# fscn1a Fascin, Danio rerio

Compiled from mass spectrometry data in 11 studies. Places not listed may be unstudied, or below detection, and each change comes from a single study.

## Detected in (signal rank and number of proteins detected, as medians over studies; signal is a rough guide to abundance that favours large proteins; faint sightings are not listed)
PAC2 cells; no. 150 of 6400 (1 study)
telencephalon; no. 210 of 700 (1 study)
larva; no. 510 of 3700 (2 studies, 480 to 540)
embryo; no. 260 of 480 (1 study)
tectum and habenula; no. 390 of 720 (1 study)
endothelial cells; no. 740 of 2000 (1 study)
atrium; no. 1200 of 5300 (1 study)
ventricle; no. 1200 of 5000 (1 study)
eye; no. 1200 of 2700 (1 study)
larval trunk; no. 2000 of 5700 (1 study)
sperm; no. 2800 of 4700 (1 study)
liver; no. 3600 of 5200 (1 study)

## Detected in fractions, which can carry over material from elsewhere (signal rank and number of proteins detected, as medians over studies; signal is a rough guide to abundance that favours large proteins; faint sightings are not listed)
retina photoreceptors, outer segments; no. 300 of 1000 (1 study)

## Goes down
day 28 (late stationary phase) vs day 4 (early exponential phase) — zebrafish PAC2 embryonic cell line cultured cells — 1.6× (n=3)